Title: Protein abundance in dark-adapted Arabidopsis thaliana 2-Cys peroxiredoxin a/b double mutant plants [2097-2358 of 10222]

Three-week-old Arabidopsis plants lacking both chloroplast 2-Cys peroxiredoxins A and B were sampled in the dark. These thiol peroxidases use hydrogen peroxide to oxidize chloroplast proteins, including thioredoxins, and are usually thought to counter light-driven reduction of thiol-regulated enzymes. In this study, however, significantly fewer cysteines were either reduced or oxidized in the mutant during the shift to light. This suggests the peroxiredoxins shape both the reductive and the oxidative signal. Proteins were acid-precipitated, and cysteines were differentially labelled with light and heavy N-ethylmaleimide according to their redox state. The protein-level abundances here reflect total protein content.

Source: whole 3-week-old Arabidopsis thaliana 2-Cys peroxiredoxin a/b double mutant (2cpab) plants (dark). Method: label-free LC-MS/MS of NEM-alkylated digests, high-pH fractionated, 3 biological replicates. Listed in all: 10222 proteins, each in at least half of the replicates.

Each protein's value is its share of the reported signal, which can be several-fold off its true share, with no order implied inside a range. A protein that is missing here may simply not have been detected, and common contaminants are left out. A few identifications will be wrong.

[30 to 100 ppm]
ABC1K3 Protein ACTIVITY OF BC1 COMPLEX KINASE 3, chloroplastic [Q9MA15]
ABCI7 Protein ABCI7, chloroplastic [Q9LQK7]
ABCI8 Iron-sulfur cluster assembly SufBD family protein ABCI8, chloroplastic [Q9ZS97]
ACP4 Acyl carrier protein 4 [F4JRT7]
ADK2 Adenosine kinase 2 [Q9LZG0]
AGD6 Probable ADP-ribosylation factor GTPase-activating protein AGD6 [Q9M354]
AHP2 Histidine-containing phosphotransfer protein 2 [Q9ZNV8]
AIR9 Outer arm dynein light chain 1 protein [A0A1P8B0X3]
AKR4C8 Aldo-keto reductase family 4 member C8 [O80944]
ALS Acetolactate synthase, chloroplastic [P17597]
AMY3 Alpha-amylase 3, chloroplastic [Q94A41]
AN C-terminal binding protein AN [O23702]
APR1 5'-adenylylsulfate reductase 1, chloroplastic [P92979]
ARL8A ADP-ribosylation factor-like protein 8a [Q8VY57]
ASP3 Aspartate aminotransferase 3, chloroplastic [P46644]
At1g12800 Nucleic acid-binding, OB-fold-like protein [Q94AJ9]
At1g20970 Calponin-like domain protein [F4HWC3]
AT1G21080 DNAJ heat shock N-terminal domain-containing protein [Q9LPU3]
At1g21350 thioredoxin-dependent peroxiredoxin [A0A1P8ATZ7]
At1g21440 At1g21440 [Q501F7]
At1g24050 At1g24050/T23E23_11 [Q8L466]
AT1G26160 5'-deoxynucleotidase [Q93ZV1]
At1g26850 Probable methyltransferase PMT2 [B9DFI7]
At1g33680 KH domain-containing protein [Q0WLY0]
At1g35500 Uncharacterized protein F12A4.10 [Q9C8Q1]
At1g51805 Leucine-rich repeat protein kinase family protein [F4IB63]
At1g55890 Small ribosomal subunit protein mS78 (rPPR3a) [Q9LG23]
At1g60070 AP-1 complex subunit gamma-2 [Q9ZUI6]
At1g60710 Probable aldo-keto reductase 4 [Q93ZN2]
AT1G65230 Transmembrane protein, putative (DUF2358) [Q8L604]
At1g67680 Signal recognition particle subunit SRP72 [Q9FXD4]
At1g70820 phosphoglucomutase (alpha-D-glucose-1,6-bisphosphate-dependent) [Q9SSL0]
At1g72230 At1g72230/T9N14_17 [Q9C7T2]
At1g75040 Pathogenesis-related protein 5 [P28493]
At1g75280 Isoflavone reductase homolog P3 [P52577]
At2g16460 Coiled-coil 90B-like protein (DUF1640) [Q9SIV6]
At2g20690 Riboflavin synthase [Q9SKU8]
At2g21250 NAD(P)-linked oxidoreductase superfamily protein [Q9SJV2]
At2g24860 At2g24860/F27C12.22 [Q9SK46]
At2g31390 Probable fructokinase-1 [Q9SID0]
At2g32600 At2g32600/T26B15.16 [O80897]
At2g34250 AT2G34250 protein [O80774]
At2g35830 AT2G35830 protein [B9DGK2]
At2g36410 RAB6-interacting golgin [Q9SJR4]
At2g37020 Translin family protein [A0A178W0K0]
At2g37400 At2g37400 [Q9ZUS6]
At2g37990 Ribosome biogenesis regulatory protein homolog [Q9SH88]
At2g44210 AT2G44210 protein [B9DGK6]
At3g05625 At3g05625 [Q8GUK5]
At3g07140 GPI transamidase component Gpi16 subunit family protein [F4JDA1]
At3g07470 Cohesin domain-containing protein [A0A1I9LNZ1]
At3g07810 RNA-binding (RRM/RBD/RNP motifs) family protein [F4JFN7]
AT3G08943 ARM repeat superfamily protein [F4IYK3]
At3g11450 DnaJ and Myb-like DNA-binding domain-containing protein [F4J6A8]
At3g13560 Glucan endo-1,3-beta-glucosidase 4 [Q94CD8]
At3g15590 Pentatricopeptide repeat-containing protein At3g15590, mitochondrial [Q9LRP6]
At3g18410 NADH dehydrogenase [ubiquinone] 1 beta subcomplex subunit 10-B [Q94C12]
At3g18790 AT3G18790 protein [Q9LS97]
At3g20680 AT3g20680/F3H11_7 [Q9LHQ4]
At3g26700 Protein kinase superfamily protein [F4JDN8]
At3g49140 Uncharacterized protein At3g49140 [Q0WMN5]
AT4G01883 Polyketide cyclase / dehydrase and lipid transport protein [Q1G3L2]
At4g03150 AT4g03150/F4C21_7 [Q944G6]
At4g05400 At4g05400 [Q9M0V5]
At4g08350 Putative transcription elongation factor SPT5 homolog 1 [Q9STN3]
AT4G09330 SPla/RYanodine receptor (SPRY) domain-containing protein [Q94BS7]
At4g09670 Uncharacterized oxidoreductase At4g09670 [Q9SZ83]
At4g11175 Translation initiation factor IF-1, chloroplastic [O82499]
At4g11790 AT4g11790/T5C23_220 [Q93ZH3]
At4g12750 Homeodomain-like transcriptional regulator [A0A2H1ZEL5]
At4g19610 Nucleotide/nucleic acid binding protein [F4JT92]
At4g21660 Proline-rich spliceosome-associated (PSP) family protein [A0A1P8B4Y6]
At4g26870 Aspartate--tRNA ligase 1, cytoplasmic [Q8H104]
At4g29590 S-adenosyl-L-methionine-dependent methyltransferases superfamily protein [Q9SU88]
At4g31310 Putative gamma-glutamylcyclotransferase [A0A178UWU9]
At4g36750 Probable NAD(P)H dehydrogenase (quinone) FQR1-like 2 [O23207]
At5g04885 Glycosyl hydrolase family protein [Q0WNW0]
At5g10060 At5g10060 [Q8GUK8]
At5g13560 At5g13560 [Q8GY46]
At5g14230 Ankyrin [F4K5I0]
AT5G15640 Mitochondrial substrate carrier family protein [Q949U9]
At5g23400 Disease resistance protein-like [Q9FHL8]
At5g24810 ABC1 family protein [F4KIJ2]
At5g25940 Early nodulin-like protein [Q9XGZ3]
At5g27390 Tagatose-6-phosphate ketose/aldose isomerase, putative (Mog1/PsbP/DUF1795-like photosystem II reaction center PsbP family protein) [A0A1P8BEU1]
At5g39410 Probable mitochondrial saccharopine dehydrogenase-like oxidoreductase At5g39410 [Q8LGI2]
At5g42220 AT5g42220/K5J14_2 [Q8L745]
At5g42850 Thioredoxin-like protein Clot [Q9FMN4]
At5g43450 1-aminocyclopropane-1-carboxylate oxidase homolog 10 [Q9LSW6]
ATEXO70D2 Exocyst subunit Exo70 family protein [Q9SYG5]
ATO Splicing factor SF3a60 homolog [Q9FG01]
BAG7 BAG family molecular chaperone regulator 7 [Q9LVA0]
BCA3 Beta carbonic anhydrase 3 [Q9ZUC2]
BGAL10 Beta-galactosidase 10 [Q9FN08]
BIG3 Brefeldin A-inhibited guanine nucleotide-exchange protein 3 [Q9LPC5]
BLP3 AT3g56130/F18O21_90 [Q93W03]
BOLA1 Protein BOLA1, chloroplastic [Q682I1]
BXL1 Beta-D-xylosidase 1 [Q9FGY1]
C50 Chaperone protein dnaJ 50 [Q8GUN6]
CAS Exportin-2 [Q9ZPY7]
CB5-B Cytochrome B5 isoform B [A0A1P8AX49]
CBL Cystathionine beta-lyase [A0A1I9LQK6]
CCT8 T-complex protein 1 subunit theta [Q94K05]
CDI Nucleotide-diphospho-sugar transferases superfamily protein [A0A1P8AR70]
CHMP1B ESCRT-related protein CHMP1B [Q9SSM4]
CKS Nucleotide-diphospho-sugar transferases superfamily protein [A0A1P8AVI3]
CLB Calcium-dependent lipid-binding protein [Q9LEX1]
CLPF Clp protease adapter protein ClpF, chloroplastic [Q67Y99]
CM1 Chorismate mutase 1, chloroplastic [P42738]
COX15 Heme A synthase COX15 [Q9FKT8]
CP12-2 Calvin cycle protein CP12-2, chloroplastic [Q9LZP9]
CPL1 RNA polymerase II C-terminal domain phosphatase-like 1 [Q5YDB6]
CPN60B3 Chaperonin 60 subunit beta 3, chloroplastic [C0Z361]
CRT3 Calreticulin-3 [O04153]
CuAOalpha2 Amine oxidase [copper-containing] alpha 2, peroxisomal [F4IAX0]
CXE12 Probable carboxylesterase 12 [Q9SMN0]
CYP97B3 Cytochrome P450 97B3, chloroplastic [O23365]
CYTC-1 Cytochrome c-1 [O23138]
DCD Bifunctional D-cysteine desulfhydrase/1-aminocyclopropane-1-carboxylate deaminase, mitochondrial [F4HYF3]
DCL Protein DCL homolog, chloroplastic [Q9C642]
DJA6 Chaperone protein dnaJ A6, chloroplastic [Q9SJZ7]
DJA7 Molecular chaperone Hsp40/DnaJ family protein [Q0WN54]
DPE1 4-alpha-glucanotransferase DPE1, chloroplastic/amyloplastic [Q9LV91]
DSP4 Phosphoglucan phosphatase DSP4, chloroplastic [Q9FEB5]
EIF(ISO)4G2 Eukaryotic translation initiation factor isoform 4G-2 [O82233]
EMB1027 Arginine--tRNA ligase, chloroplastic/mitochondrial [O23247]
EMB2769 Cwf15 / Cwc15 cell cycle control family protein [Q9LK52]
EMB2788 Ribosome 60S biogenesis amino-terminal protein [F4JVU5]
EPSIN1 Clathrin interactor EPSIN 1 [Q8VY07]
ERF1-2 Eukaryotic peptide chain release factor subunit 1-2 [Q9LPV8]
F13M7.16 F13M7.16 protein [Q9MAT3]
F27H5_130 AT3G60340 protein [Q9LY31]
F6I1.13 Mitochondrial 28S ribosomal protein S29-like protein [Q8W4K2]
F7A7.17 Light-inducible protein ATLS1 [Q9M011]
FC2 Ferrochelatase-2, chloroplastic [O04921]
FKBP18 Peptidyl-prolyl cis-trans isomerase FKBP18, chloroplastic [Q9LM71]
FKBP53 Peptidyl-prolyl cis-trans isomerase FKBP53 [Q93ZG9]
FPS1 Farnesyl pyrophosphate synthase 1, mitochondrial [Q09152]
GAL1 Galactokinase [Q9SEE5]
GC2 Golgin candidate 2 [B0F9L7]
GEP Probable glutamyl endopeptidase, chloroplastic [Q8VZF3]
GN ARF guanine-nucleotide exchange factor GNOM [Q42510]
GRXS17 Monothiol glutaredoxin-S17 [Q9ZPH2]
GSH3 Probable glutamate dehydrogenase 3 [Q9S7A0]
GSTL1 Glutathione S-transferase L1 [Q6NLB0]
GSTU16 Glutathione S-transferase U16 [Q9XIF8]
GWD3 Phosphoglucan, water dikinase, chloroplastic [Q6ZY51]
HAG3 Elongator complex protein 3 [Q93ZR1]
HCF101 Fe-S cluster assembly factor HCF101, chloroplastic [Q6STH5]
HISN1B ATP phosphoribosyltransferase 2, chloroplastic [Q8GSJ1]
HSD3 11-beta-hydroxysteroid dehydrogenase-like 3 [Q9STY7]
HSL1 Receptor-like protein kinase HSL1 [Q9SGP2]
HXK1 Hexokinase-1 [Q42525]
I-2 Protein phosphatase inhibitor 2 [Q9LTK0]
IAR4 Pyruvate dehydrogenase E1 component subunit alpha-2, mitochondrial [Q8H1Y0]
ICU11 2-oxoglutarate and iron-dependent oxygenase domain-containing protein ICU11 [Q3ED68]
IJ Protein Iojap, chloroplastic [Q9LDY9]
IMPL1 Phosphatase IMPL1, chloroplastic [Q94F00]
INVE Alkaline/neutral invertase E, chloroplastic [Q9FK88]
KCR1 Very-long-chain 3-oxoacyl-CoA reductase 1 [Q8L9C4]
L2HGDH L-2-hydroxyglutarate dehydrogenase, mitochondrial [Q9LES4]
LHCA6 Photosystem I chlorophyll a/b-binding protein 6, chloroplastic [Q8LCQ4]
MAP70-2 Microtubule-associated proteins 70-2 [A0A1P8ATC8]
MDAR4 Monodehydroascorbate reductase 4, peroxisomal [Q9LK94]
MEC18.18 Aha1 domain-containing protein [Q9LHL7]
MIF21.11 indole-3-glycerol-phosphate synthase [Q9LUB2]
MOS11 Protein MODIFIER OF SNC1 11 [Q9LZ08]
MOS4 Pre-mRNA-splicing factor SPF27 homolog [Q949S9]
MRS2-11 Magnesium transporter MRS2-11, chloroplastic [Q058N4]
MSRB1 Peptide methionine sulfoxide reductase B1, chloroplastic [Q9C8M2]
MSRB3 Peptide methionine sulfoxide reductase B3 [Q9M0Z6]
MUD21.12 Ribosomal protein L25/Gln-tRNA synthetase, anti-codon-binding domain-containing protein [Q9FKZ4]
NAD-ME1 NAD-dependent malic enzyme 1, mitochondrial [Q9SIU0]
NADK2 NAD kinase 2, chloroplastic [Q9C5W3]
NFYC4 Nuclear transcription factor Y subunit C-4 [Q9FMV5]
NMT1 Glycylpeptide N-tetradecanoyltransferase 1 [Q9LTR9]
NOP2A 25S rRNA (cytosine-C(5))-methyltransferase NOP2A [Q9FG73]
NS1 asparagine--tRNA ligase [A0A1P8B3X2]
NTRA Thioredoxin reductase [A0A1P8AZS7]
NUP62 Nuclear pore complex protein NUP62 [Q8L7F7]
OCP3 Protein OVEREXPRESSOR OF CATIONIC PEROXIDASE 3 [Q8H0V5]
OEP24B Outer envelope pore protein 24B, chloroplastic [Q8H0Y1]
OEP37 Outer envelope pore protein 37, chloroplastic [O80565]
OPT3 Oligopeptide transporter 3 [O23482]
OTU5 OVARIAN TUMOR DOMAIN-containing deubiquitinating enzyme 5 [Q9LYC7]
P4H5 Prolyl 4-hydroxylase 5 [Q24JN5]
PAC Protein PALE CRESS, chloroplastic [Q39089]
PAD1 Proteasome subunit alpha type-7-A [P30186]
PAP9 Probable plastid-lipid-associated protein 9, chloroplastic [Q9M2P7]
PERK1 Proline-rich receptor-like protein kinase PERK1 [Q9LV48]
PERK9 Protein kinase superfamily protein [A0A1P8AP18]
PEX14 Peroxisomal membrane protein PEX14 [Q9FXT6]
PFD6 Prefoldin subunit 6 [Q2HIK4]
PFP-ALPHA1 Pyrophosphate--fructose 6-phosphate 1-phosphotransferase subunit alpha 1 [Q9SYP2]
PIP Proline iminopeptidase [P93732]
PMP AT3g24160/MUJ8_16 [Q9ZSJ7]
PNP1 Polyribonucleotide nucleotidyltransferase 1, chloroplastic [Q8GZQ3]
PNSB1 Photosynthetic NDH subunit of subcomplex B 1, chloroplastic [Q9S9N6]
POLA DNA polymerase alpha catalytic subunit [Q9FHA3]
PP2AA2 Serine/threonine-protein phosphatase 2A 65 kDa regulatory subunit A beta isoform [Q38950]
PPD2 PsbP domain-containing protein 2, chloroplastic [Q8VY52]
PRIN2 Protein PLASTID REDOX INSENSITIVE 2, chloroplastic [Q9XIK0]
PSD Exportin-T [Q7PC79]
PSL4 Glucosidase 2 subunit beta [Q9FM96]
PSP Phosphoserine phosphatase, chloroplastic [O82796]
PTAC5 Plastid transcriptionally active 5 [A0A1P8B4I3]
PTC52 Protochlorophyllide-dependent translocon component 52, chloroplastic [Q8W496]
PUMPKIN UMP kinase [A0A1I9LRT3]
RABD2C Ras-related protein RABD2c [Q9SEH3]
RABG3A RAB GTPase homolog G3A [F4JKR6]
RAF1.2 Rubisco accumulation factor 1.2, chloroplastic [Q9SR19]
RANBP1B Ran-binding protein 1 homolog b [Q8RWG8]
RBR1 Retinoblastoma-related 1 [F4J8Q4]
RER1 Protein RETICULATA-RELATED 1, chloroplastic [Q9FGP9]
RFNR2 Ferredoxin--NADP reductase, root isozyme 2, chloroplastic [Q9S9P8]
RGLG1 E3 ubiquitin-protein ligase RGLG1 [Q9SS90]
RKL1 Probable inactive receptor kinase At1g48480 [Q9LP77]
RNJ Ribonuclease J [Q84W56]
RPL19C Large ribosomal subunit protein eL19y [P49693]
RPN2A 26S proteasome non-ATPase regulatory subunit 1 homolog A [O48844]
rpoC1 DNA-directed RNA polymerase subunit beta' [P56763]
RPS11B Small ribosomal subunit protein uS17y [O65569]
RPS30A Small ribosomal subunit protein eS30z/eS30y/eS30x [P49689]
RPT4B 26S proteasome regulatory subunit S10B homolog B [Q9MAK9]
RRP5 rRNA biogenesis protein RRP5 [F4J8K6]
RSZ22 Serine/arginine-rich splicing factor RSZ22 [O81126]
RUB1 Ubiquitin-NEDD8-like protein RUB1 [Q9SHE7]
RUXF Sm protein F [F4JPK5]
SC35 Serine/arginine-rich splicing factor SC35 [Q9FMG4]
SCPL46 Serine carboxypeptidase-like 46 [Q8VY01]
SDF2 Stromal cell-derived factor 2-like protein [Q93ZE8]
SDH2-1 Succinate dehydrogenase [ubiquinone] iron-sulfur subunit 1, mitochondrial [Q8LBZ7]
SDH7B Succinate dehydrogenase subunit 7B, mitochondrial [Q3E870]
SERPIN1 Serine protease inhibitor (SERPIN) family protein [A0A1P8API2]
SETH5 Transducin family protein / WD-40 repeat family protein [F4JHM9]
SH3P1 SH3 domain-containing protein 1 [Q9C865]
SOT12 Cytosolic sulfotransferase 12 [P52839]
SOT18 Cytosolic sulfotransferase 18 [Q9C9C9]
SPP Stromal processing peptidase, chloroplastic [Q9FIH8]
SPS2 Solanesyl diphosphate synthase 2, chloroplastic [Q76FS5]
SRP19 Signal recognition particle 19 kDa protein [Q943Z6]
SUR1 S-alkyl-thiohydroximate lyase SUR1 [Q9SIV0]
T1B9.26 PPPDE putative thiol peptidase family protein [Q9SFT9]
T1K7.8 Peptidyl-prolyl cis-trans isomerase [Q9FE18]
TFIIS Transcription elongation factor TFIIS [Q9ZVH8]
TIC22 Protein TIC 22, chloroplastic [Q9SZB2]
TMK3 Receptor-like kinase TMK3 [Q9SIT1]
TML At5g57460 [Q9FKM4]
TPP2 Tripeptidyl-peptidase 2 [F4JVN6]
TRN1 Transportin-1 [Q8H0U4]
TWD40-1 Transducin/WD40 repeat-like superfamily protein [A0A1I9LNN0]
UGT85A2 UDP-glycosyltransferase 85A2 [Q9ZWJ3]
UGT89C1 Flavonol 7-O-rhamnosyltransferase [Q9LNE6]
UVR8 Ultraviolet-B receptor UVR8 [Q9FN03]
VPS2.1 Vacuolar protein sorting-associated protein 2 homolog 1 [Q9SKI2]
VPS35C Vacuolar protein sorting-associated protein 35C [A8R7K9]
WIT2 WPP domain-interacting tail-anchored protein 2 [A8MQR0]
XCP2 Cysteine protease XCP2 [Q9LM66]
XI-K Myosin-17 [F4K5J1]
XTH7 Probable xyloglucan endotransglucosylase/hydrolase protein 7 [Q8LER3]
ZFWD2 Zinc finger CCCH domain-containing protein 63 [Q9FNZ1]
ZHD9 Zinc-finger homeodomain protein 9 [Q9LHF0]